== Sus scrofa galectin-1 (NP_001001867.1) ==

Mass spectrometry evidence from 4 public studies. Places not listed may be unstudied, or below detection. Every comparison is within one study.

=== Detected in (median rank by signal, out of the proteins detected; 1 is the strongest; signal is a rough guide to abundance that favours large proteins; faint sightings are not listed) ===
- muscle satellite cells  no. 16 of 2700 (1 study)
- skeletal muscle (thigh)  no. 85 of 1700 (1 study)
- skeletal muscle (upper arm)  no. 87 of 1600 (1 study)
- skeletal muscle  no. 110 of 1800 (2 studies, 96 to 120)
- biceps femoris muscle  no. 120 of 910 (1 study)
- triceps brachii muscle  no. 120 of 950 (1 study)
- maxillary alveolar bone  no. 97 of 430 (1 study)
- heart  no. 280 of 1300 (2 studies, 220 to 340)
- mandibular alveolar bone  no. 160 of 400 (1 study)

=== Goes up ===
- skeletal muscle of domestic pigs; DMD exon 52 deletion vs wild type, 4 months old: 2.3-fold (n=4)
- skeletal muscle of domestic pigs; DMD exon 52 deletion vs wild type, older than 6 months: 2.2-fold (n=2)